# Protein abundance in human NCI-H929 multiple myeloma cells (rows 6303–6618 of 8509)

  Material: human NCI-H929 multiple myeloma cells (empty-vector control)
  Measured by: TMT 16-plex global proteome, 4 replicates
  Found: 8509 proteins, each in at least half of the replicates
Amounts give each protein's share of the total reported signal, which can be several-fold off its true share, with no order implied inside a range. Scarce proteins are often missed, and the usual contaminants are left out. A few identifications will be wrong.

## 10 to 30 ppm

  ACAD11
  ACBD4
  ACBD7
  ADAP1
  ADCY9
  ALKBH2
  ALKBH4
  AMMECR1L
  ANAPC10
  ANGEL2
  ANKIB1
  ANKS6
  AP1S1
  APBB2
  ARHGAP12
  ARHGEF26
  ARL2BP
  ARL6
  ARMC5
  ARMCX5
  ARV1
  ASF1B
  ASS1
  ATG13
  ATP13A2
  ATP8A1
  AUTS2
  BAD
  BAZ2B
  BCL2L11
  BCL7C
  BMF
  BRIP1
  BTN3A1
  CAMK4
  CAND2
  CCDC85C
  CD151
  CD53
  CD99L2
  CDC26
  CDC45
  CENPH
  CENPI
  CENPK
  CEP20
  CEP95
  CFAP36
  CINP
  CLIP2
  CNOT6
  COA1
  COA5
  COQ4
  COX7A2L
  CP
  CPNE8
  CPTP
  CREBRF
  CSRP3
  CTSH
  DCAF16
  DCLRE1C
  DENND2D
  DERA
  DIXDC1
  DMAC2L
  DOP1B
  DPCD
  DSP
  DSTYK
  DVL3
  DYNC2H1
  EEPD1
  ENDOG
  ENY2
  ERC2
  EURL
  FAM20B
  FAM53C
  FAU
  FBXO4
  FBXO42
  FBXO9
  FBXW9
  FEM1B
  FEM1C
  FMO4
  FURIN
  GEN1
  GINS1
  GLIS1
  GMNN
  GNPTG
  GTF2A1
  GTPBP2
  GTPBP8
  GTSF1
  HABP2
  HASPIN
  HDHD3
  HECA
  HMBOX1
  HOMER2
  HVCN1
  HYCC2
  IGFLR1
  ING1
  INO80C
  IRAG2
  ITGA2
  JAKMIP1
  JAM3
  JARID2
  JSRP1
  JUN
  JUND
  KANK2
  KBTBD4
  KCTD10
  KCTD5
  KHDRBS3
  KLHL6
  KYAT1
  LAMTOR3
  LIMK1
  LRP10
  MAGEA3
  MALSU1
  MAP2K6
  MAP3K11
  MAPK7
  MARK4
  MCRIP2
  MCU
  MED22
  METTL9
  MEX3D
  MFSD10
  MFSD3
  MICU2
  MID1IP1
  MIGA1
  MINDY3
  MKKS
  MMACHC
  MNT
  MPV17L2
  MRPL27
  MRPS6
  MSL3
  MTA3
  MTCH1
  MTERF2
  MTFR2
  MTG2
  MTMR2
  N4BP2L2
  NAA40
  NADK
  NAT14
  NDUFAF5
  NDUFAF8
  NIBAN2
  NKIRAS1
  NKIRAS2
  NME7
  NMNAT3
  NTAN1
  NUB1
  NUDT11/NUDT10
  OBI1
  OGFRL1
  OSBP2
  OSGEPL1
  OTUD3
  P2RX4
  PACSIN3
  PAIP2
  PANX1
  PARD6G
  PBX2
  PCBD1
  PCBP4
  PDCL
  PDE4D
  PDF
  PDGFB
  PEX13
  PHLPP1
  PITHD1
  PKNOX1
  PLEKHA8
  POGLUT2
  POMGNT2
  PPP2R3C
  PPP3CC
  PRCP
  PRDM15
  PSMG4
  PTBP3
  PTCD2
  PTDSS2
  PTP4A3
  PTTG1IP
  RAB11FIP2
  RAB28
  RAB33B
  RAB37
  RAB4A
  RAD9A
  RADX
  RALGAPA2
  RARA
  RASSF1
  RBBP9
  REEP1
  RGN
  RHBDD2
  RMC1
  RNF149
  RNF41
  ROGDI
  RPL26L1
  RPL37
  RPS23
  RSAD1
  RTL8C/RTL8B
  SAP30
  SATB2
  SBF2
  SEC16B
  SFXN5
  SH3BGRL3
  SIAH2
  SIVA1
  SLAIN1
  SLC17A5
  SLC25A23
  SLC25A28
  SLC25A40
  SLC29A1
  SLC38A9
  SLC43A3
  SLC5A6
  SLC7A1
  SLC7A11
  SMCR8
  SMYD2
  SNRPD3
  SNX21
  SPDL1
  SPPL2B
  SREBF2
  SRGN
  SRXN1
  SS18
  STAP2
  STK17A
  STK25
  SULF1
  TAB3
  TAX1BP3
  TBP/TBPL2
  TIFA
  TMA16
  TMCC1
  TMED3
  TMEM106B
  TMEM126B
  TMEM128
  TMEM177
  TMEM208
  TMEM70
  TMUB1
  TOMM20
  TOMM5
  TPK1
  TRAPPC2L
  TRIM36
  TRMT11
  TRMT61A
  TRUB2
  TSPAN31
  TTC7B
  TTYH3
  TUBB4A
  TXNL4B
  TYW5
  UBA7
  UBALD2
  UBE2A
  UBE3D
  UEVLD
  UQCR10
  VDR
  WDR17
  WDR24
  WDR35
  WHRN
  WRAP73
  WWC2
  XYLB
  YRDC
  ZBTB7B
  ZDBF2
  ZFAND2B
  ZKSCAN4
  ZMAT5
  ZNF195
  ZNF335
  ZNF408
  ZNF428
  ZNF595/ZNF519
  ZNF639
  ZNHIT3